== Rho, Rhodopsin, Mus musculus ==

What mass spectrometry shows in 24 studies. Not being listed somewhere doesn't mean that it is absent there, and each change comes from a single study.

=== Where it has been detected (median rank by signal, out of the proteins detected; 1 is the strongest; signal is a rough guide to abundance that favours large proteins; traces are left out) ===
- retina — no. 48 of 3000 (16 studies, middle half 12 to 230)
- rod photoreceptors — no. 34 of 1100 (1 study)
- cone photoreceptors — no. 80 of 1100 (1 study)
- neural retina — no. 220 of 6200 (2 studies, 47 to 390)
- cornea — no. 440 of 1000 (2 studies, 270 to 610)

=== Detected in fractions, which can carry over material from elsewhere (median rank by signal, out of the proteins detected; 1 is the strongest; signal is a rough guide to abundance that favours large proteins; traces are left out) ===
- retina, membranes — no. 4 of 2600 (2 studies, 3 to 6)
- retina photoreceptor segments, photoreceptor segments — no. 9 of 3000 (1 study)
- retina outer nuclear layer, outer nuclear layer — no. 280 of 3200 (1 study)

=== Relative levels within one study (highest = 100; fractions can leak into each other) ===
- rod photoreceptors 100, retina 98, cone photoreceptors 50

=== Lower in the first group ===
- AdipoR1 knockout vs wild type — neural retina of mice — 5.7x (n=6)
- Rho P23H/WT retinitis pigmentosa model vs wild type — retinas of adult C57BL/6J mice — 4.6x (n=8)
- rd10 retinal degeneration vs wild type, both dark-reared — retina of dark-reared C57BL/6J mice at about postnatal day 37 — 2.7x (n=4)
- rd10 retinal degeneration vs wild type — retinas of young adult C57BL/6J mice raised in the dark until P28 then in cyclic light — 27x (n=6)

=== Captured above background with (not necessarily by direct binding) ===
- anti-DDX41 pull-down from wild-type vs IgG control pull-down — anti-DDX41 or IgG immunoprecipitates from mouse retina — 2.1x (n=4)

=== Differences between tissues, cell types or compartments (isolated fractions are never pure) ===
- outer nuclear layer vs photoreceptor segments, in control mice — Mus musculus — 41x lower (n=6)